## namA NADPH dehydrogenase in Bacillus subtilis

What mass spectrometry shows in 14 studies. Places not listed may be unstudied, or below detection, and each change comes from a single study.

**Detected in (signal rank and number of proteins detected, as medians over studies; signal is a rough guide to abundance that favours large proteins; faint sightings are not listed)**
* spores and germinating cells [#150 of 1500 (1 study)]
* spores [#220 of 1500 (2 studies, 190 to 260)]
* pellicle biofilm [#420 of 2500 (1 study)]
* cultured cells [#680 of 1700 (8 studies, middle half 300 to 820)]

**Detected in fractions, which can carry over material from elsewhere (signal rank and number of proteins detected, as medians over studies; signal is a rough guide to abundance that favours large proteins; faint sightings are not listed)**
* cultured cells, cytosol [#190 of 800 (1 study)]

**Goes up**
* 1 mM diamide for 1 h vs untreated control, in cytosolic proteins of Bacillus subtilis 168 trp+ grown in Belitsky minimal medium: 36x (n=3)
* 3% ethanol (60 min) vs untreated, in Bacillus subtilis PY79 wild-type cells: 4.1x (n=3)
* 3% ethanol (60 min) vs untreated, in stressosome deletion strain, in Bacillus subtilis PY79 cells with clean deletion of rsbRA-rsbS and all other stressosome components: 2.9x (n=3)
* 3% ethanol (60 min) vs untreated, in rsbRA/rsbS stop-codon strain, in Bacillus subtilis PY79 cells with stop codons in rsbRA and rsbS and deletion of other stressosome components: 4x (n=3)
* 15 min at 54 °C vs before heat shock, wild type, in Bacillus subtilis cultures grown in LB medium at 37 °C: 5.9x (n=3)
* 30 min at 54 °C vs before heat shock, wild type, in Bacillus subtilis cultures grown in LB medium at 37 °C: 5.2x (n=3)
* 60 min at 54 °C vs before heat shock, wild type, in Bacillus subtilis cultures grown in LB medium at 37 °C: 2.3x (n=3)
* 15 min at 54 °C vs before heat shock, ymcA deletion, in Bacillus subtilis cultures grown in LB medium at 37 °C: 4x (n=3)
* 30 min at 54 °C vs before heat shock, ymcA deletion, in Bacillus subtilis cultures grown in LB medium at 37 °C: 5.9x (n=3)
* transition phase vs late exponential phase, wild type, in Bacillus subtilis 168 cells grown in LB: 1.6x (n=4)